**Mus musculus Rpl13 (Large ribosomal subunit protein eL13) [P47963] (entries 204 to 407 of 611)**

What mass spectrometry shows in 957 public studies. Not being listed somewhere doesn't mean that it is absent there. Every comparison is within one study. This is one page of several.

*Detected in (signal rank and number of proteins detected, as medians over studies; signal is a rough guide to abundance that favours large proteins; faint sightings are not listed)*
LLC cells: no. 400 of 5500 (1 study)
humerus: no. 86 of 240 (1 study)
lung: no. 390 of 5000 (21 studies, middle half 240 to 810)
liver: no. 370 of 4500 (96 studies, middle half 250 to 620)
adipose tissue: no. 450 of 6500 (1 study)
testis: no. 400 of 5200 (9 studies, middle half 240 to 480)
late 2-cell embryo: no. 400 of 5200 (2 studies, 340 to 460)
reticulocytes: no. 250 of 2000 (1 study)
gastric epithelial cells: no. 380 of 4400 (1 study)
orthotopic ovarian tumor: no. 180 of 930 (1 study)
embryo head: no. 500 of 7400 (1 study)
B cells: no. 460 of 6000 (3 studies, 110 to 3000)
left atrium: no. 430 of 5300 (2 studies, 290 to 560)
B16 cells: no. 440 of 5600 (1 study)
periodontal ligament: no. 130 of 500 (1 study)
kidney (Mus musculus with Mouse kidney parvovirus): no. 270 of 2100 (1 study)
bone marrow myeloid cells: no. 100 of 300 (1 study)
alveolar type 2 cells: no. 370 of 3700 (1 study)
right atrium: no. 440 of 5500 (2 studies, 260 to 640)
round spermatids: no. 470 of 6100 (2 studies, 400 to 540)
Th17 cells: no. 410 of 4600 (2 studies, 88 to 730)
pulmonary artery smooth muscle cells: no. 290 of 2200 (1 study)
NSC-34 cells: no. 490 of 6300 (1 study)
liver-recruited macrophages: no. 420 of 4600 (1 study)
kidney cortex: no. 270 of 1800 (1 study)
bone marrow stromal cells: no. 180 of 800 (1 study)
muscle satellite cells: no. 330 of 2700 (1 study)
intestine: no. 500 of 6000 (4 studies, 240 to 1800)
mesangial cells: no. 380 of 3500 (1 study)
right ventricle: no. 450 of 4800 (4 studies, 330 to 820)
left ventricle: no. 450 of 4700 (6 studies, 310 to 870)
microglia: no. 500 of 5600 (10 studies, middle half 170 to 940)
kidney: no. 460 of 4800 (28 studies, middle half 380 to 670)
T cells: no. 480 of 5100 (4 studies, 65 to 850)
mini-oocytes: no. 530 of 6000 (1 study)
brain endothelial cells: no. 430 of 3700 (6 studies, 260 to 720)
glomeruli: no. 710 of 9700 (1 study)
ovary: no. 600 of 6900 (2 studies, 580 to 630)
cortical cultures: no. 380 of 2700 (2 studies, 190 to 560)
N9 microglia: no. 580 of 6300 (1 study)
subcutaneous white adipose tissue: no. 570 of 6100 (3 studies, 550 to 800)
primary hepatocytes: no. 520 of 4900 (2 studies, 160 to 870)
circle of Willis: no. 460 of 4000 (1 study)
oocytes: no. 330 of 2000 (7 studies, 83 to 440)
mixed forebrain culture: no. 430 of 3300 (1 study)
tear fluid: no. 270 of 1300 (2 studies, 99 to 440)
bone marrow neutrophils: no. 460 of 3700 (4 studies, 200 to 720)
aortic arch: no. 270 of 1300 (2 studies, 220 to 320)
cerebral microvessels: no. 370 of 2300 (1 study)
Hoxb8-derived neutrophils: no. 490 of 3900 (1 study)
spinal cord: no. 450 of 3300 (6 studies, 160 to 740)
myeloid-derived suppressor cells: no. 150 of 340 (1 study)
cornea (Mus musculus with Homo sapiens): no. 230 of 830 (1 study)
hippocampal slice culture: no. 330 of 1800 (1 study)
skeletal muscle fibers: no. 310 of 1500 (3 studies, 260 to 1000)
hepatocytes: no. 500 of 3900 (5 studies, 190 to 980)
tibialis anterior muscle: no. 360 of 2000 (3 studies, 200 to 710)
colon epithelium (Mus musculus with Citrobacter rodentium): no. 660 of 6300 (1 study)
forebrain: no. 570 of 4700 (2 studies, 540 to 600)
intestinal villus: no. 270 of 1000 (1 study)
Renca cells: no. 260 of 920 (1 study)
heart: no. 490 of 3400 (35 studies, middle half 440 to 760)
extensor digitorum longus muscle: no. 490 of 3400 (2 studies, 340 to 640)
muscle: no. 500 of 3500 (3 studies, 440 to 1100)
activated splenocytes: no. 600 of 5000 (1 study)
podocytes: no. 630 of 5500 (2 studies, 400 to 850)
brown adipose tissue: no. 560 of 4300 (11 studies, middle half 370 to 710)
liver endothelial cells: no. 550 of 4100 (1 study)
sciatic nerve: no. 630 of 5500 (6 studies, 220 to 1900)
flexor digitorum brevis muscle: no. 350 of 1700 (1 study)
cortical astrocytes: no. 550 of 3900 (2 studies, 360 to 740)
TtT/GF cells: no. 400 of 2000 (1 study)
cortical cultures (Mus musculus with Human alphaherpesvirus 1): no. 580 of 4100 (1 study)
KPK cells: no. 560 of 3700 (1 study)
soleus muscle: no. 620 of 4500 (6 studies, 380 to 1200)
retina: no. 530 of 3000 (16 studies, middle half 360 to 830)
pericytes: no. 680 of 5000 (1 study)
cornea: no. 300 of 1000 (2 studies, 210 to 400)
cerebral cortex: no. 640 of 4400 (16 studies, middle half 470 to 1400)
type II pneumocytes: no. 390 of 1600 (1 study)
skeletal muscle: no. 550 of 3200 (17 studies, middle half 410 to 620)
thalamus: no. 920 of 8800 (1 study)
morula: no. 490 of 2400 (4 studies, 130 to 1500)
cerebellum: no. 600 of 3600 (11 studies, middle half 420 to 700)
lung endothelial cells: no. 300 of 900 (1 study)
brainstem: no. 710 of 5000 (2 studies, 120 to 1300)
saliva: no. 530 of 2700 (1 study)
cochlea: no. 390 of 1500 (1 study)
lens fiber cells: no. 490 of 2300 (1 study)
motor cortex: no. 470 of 2100 (1 study)
visceral adipose tissue: no. 830 of 6300 (2 studies, 560 to 1100)
embryonic heart ventricle: no. 240 of 500 (1 study)
activated T cells: no. 510 of 2300 (1 study)
sublingual gland: no. 670 of 3900 (1 study)
intestinal dendritic cells: no. 260 of 580 (1 study)
heart endothelial cells: no. 320 of 820 (1 study)
MH22a cells: no. 900 of 6300 (1 study)
triceps brachii muscle: no. 510 of 2000 (1 study)
frontal cortex: no. 750 of 4200 (3 studies, 510 to 1000)
dentate gyrus: no. 720 of 3800 (2 studies, 190 to 1200)
epididymal white adipose tissue: no. 810 of 4800 (5 studies, 250 to 1300)
ML-1 cells: no. 980 of 7000 (1 study)
hepatocellular carcinoma tumor: no. 390 of 1100 (1 study)
subcutaneous adipose tissue: no. 930 of 6200 (2 studies, 750 to 1100)
diaphragm: no. 940 of 6100 (1 study)
hippocampus: no. 760 of 4100 (44 studies, middle half 600 to 870)
PMJ2-R cells: no. 230 of 370 (1 study)
aortic root: no. 600 of 2400 (1 study)
lung neutrophils: no. 770 of 4000 (2 studies, 630 to 920)
brain: no. 860 of 5000 (45 studies, middle half 510 to 1200)
hypothalamus: no. 790 of 3900 (9 studies, middle half 630 to 900)
gastrocnemius muscle: no. 700 of 3100 (6 studies, 550 to 980)
muscle-tendon junction: no. 740 of 3400 (1 study)
striatum: no. 870 of 4700 (11 studies, middle half 720 to 1200)
submandibular gland: no. 800 of 3900 (1 study)
cortex: no. 750 of 3400 (2 studies, 630 to 880)
suprachiasmatic nucleus: no. 500 of 1500 (1 study)
olfactory bulb: no. 790 of 3600 (3 studies, 210 to 1400)
cortical neurons (Mus musculus with West Nile virus): no. 920 of 4800 (1 study)
heart left ventricle: no. 710 of 2900 (7 studies, 320 to 1400)
liver sinusoidal endothelial cells: no. 1100 of 6500 (1 study)
skeletal muscle endothelial cells: no. 380 of 810 (1 study)
tendon: no. 640 of 2300 (3 studies, 77 to 1000)
blood plasma: no. 660 of 2400 (1 study)
ventral tegmental area: no. 780 of 3200 (1 study)
intestinal smooth muscle: no. 420 of 960 (1 study)
4-cell embryo: no. 830 of 3600 (2 studies, 340 to 1300)
pancreatic cancer organoids: no. 1000 of 5100 (1 study)
trachea: no. 500 of 1300 (1 study)
germinal vesicle oocytes: no. 900 of 3800 (2 studies, 720 to 1100)
heart infarct border zone: no. 800 of 2900 (1 study)
8-cell embryo: no. 730 of 2400 (3 studies, 180 to 910)
full-grown oocytes: no. 890 of 3200 (2 studies, 760 to 1000)
cardiomyocytes: no. 680 of 1800 (3 studies, 320 to 840)
cortico-hippocampal neurons: no. 1000 of 3800 (1 study)
astrocytes: no. 1400 of 6800 (2 studies, 1200 to 1500)
ear dermis: no. 740 of 2000 (1 study)
sperm: no. 1100 of 4200 (3 studies, 1000 to 1400)
cone photoreceptors: no. 570 of 1100 (1 study)
quadriceps muscle: no. 940 of 3100 (3 studies, 410 to 1600)
nucleus pulposus: no. 1200 of 4300 (1 study)
prefrontal cortex: no. 1400 of 5600 (4 studies, 490 to 2200)
pancreatic ductal adenocarcinoma xenograft (Homo sapiens with Mus musculus): no. 1000 of 2800 (1 study)
back skin dermis: no. 860 of 1900 (1 study)
nucleus accumbens: no. 860 of 1900 (3 studies, 790 to 870)
lacrimal gland: no. 790 of 1500 (1 study)
synovial fluid: no. 920 of 2000 (1 study)
feces: no. 680 of 990 (1 study)
dorsal root ganglion macrophages: no. 930 of 1900 (1 study)
skin fibroblasts: no. 1600 of 5400 (1 study)
metaphase II oocytes: no. 910 of 1600 (1 study)
monocytic MDSCs: no. 970 of 1900 (1 study)
peripheral nerve: no. 1400 of 2900 (1 study)
cortical thymic epithelial cells: no. 1400 of 2900 (1 study)
1-cell embryo: no. 1100 of 2000 (2 studies, 950 to 1300)
medial prefrontal cortex: no. 1300 of 2400 (1 study)
cerebrospinal fluid: no. 1200 of 2000 (2 studies)
lung fibroblasts: no. 3500 of 7100 (1 study)
hippocampal graft (Homo sapiens with Mus musculus): no. 4200 of 7600 (1 study)
mammary xenograft tumor (Homo sapiens with Mus musculus): no. 5000 of 8100 (1 study)

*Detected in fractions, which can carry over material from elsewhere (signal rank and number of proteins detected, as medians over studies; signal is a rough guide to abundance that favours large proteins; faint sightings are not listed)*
neocortex, 80S ribosomes: no. 16 of 2200 (1 study)
neocortex, polysomes: no. 15 of 2000 (1 study)
Engelbreth-Holm-Swarm sarcoma, extracellular matrix: no. 18 of 1600 (1 study)
brain microvessels, microvascular fragments: no. 51 of 9100 (1 study)
stem cells, chromatin: no. 35 of 4300 (1 study)
mesothelial cells, cytosol: no. 40 of 4200 (1 study)
small intestinal epithelial cells, cytosol: no. 45 of 4900 (1 study)
MC3T3-E1 cells, matrix vesicles: no. 26 of 1600 (1 study)
forebrain, ribosome-enriched fraction: no. 14 of 400 (1 study)
embryonic stem cells, acid-extracted histones: no. 20 of 720 (2 studies, 10 to 31)
embryonic stem cells, ribosome-associated proteins: no. 22 of 730 (1 study)
pluripotent stem cells, chromatin: no. 62 of 5600 (1 study)
frontal cortex, synaptosomes: no. 46 of 3000 (1 study)
GT1-7 cells, light organelle pellet: no. 51 of 3500 (1 study)
B16-F10 cells, protein aggregates: no. 33 of 1400 (1 study)
embryonic stem cells, mitotic chromosomes: no. 53 of 3100 (1 study)
bone marrow-derived dendritic cells, phagosomes: no. 48 of 2300 (1 study)
bone marrow, cytoplasm: no. 93 of 7300 (1 study)
GT1-7 cells, mitochondria: no. 67 of 3400 (1 study)
Neuro-2a cells, soluble fraction: no. 41 of 1300 (1 study)
kidney, ribosomes: no. 21 of 310 (1 study)
embryonic stem cells, ribosome pellet: no. 35 of 730 (1 study)
hepatic stellate cells, cytosol: no. 73 of 3100 (1 study)
thymus, ribosomes: no. 20 of 230 (1 study)
E0771 LM2 cells, plasma membrane: no. 79 of 3300 (1 study)
mesothelial cells, membranes: no. 110 of 6000 (1 study)
liver, ribosomes: no. 24 of 280 (1 study)
embryonic tissues, ribosomes: no. 35 of 570 (1 study)
C2C12 cells, cytoplasm: no. 130 of 6900 (1 study)
splenic dendritic cells, intracellular compartment: no. 63 of 1500 (1 study)
testis, 80S ribosomes: no. 63 of 1400 (1 study)
small intestinal epithelial cells, membranes: no. 140 of 6400 (1 study)
embryonic stem cells, cytosol: no. 100 of 3300 (1 study)
4T1 cells, small extracellular vesicles: no. 110 of 3300 (2 studies, 54 to 160)
embryonic stem cells, chromatin: no. 110 of 3400 (6 studies, 50 to 640)
cortical neuron soma, soma: no. 150 of 5800 (1 study)
cortical neurons, membranes: no. 89 of 1900 (1 study)
hepatic stellate cells, membranes: no. 130 of 3900 (1 study)
Matrigel, extracellular matrix: no. 45 of 460 (1 study)
cerebral cortex, cytosol: no. 200 of 8200 (1 study)
brain, ribosomes: no. 42 of 340 (1 study)
macrophages, ribosomes: no. 90 of 1400 (1 study)
pancreas, extracellular matrix-enriched fraction: no. 87 of 1200 (1 study)
adipocytes, extracellular vesicles: no. 100 of 1800 (1 study)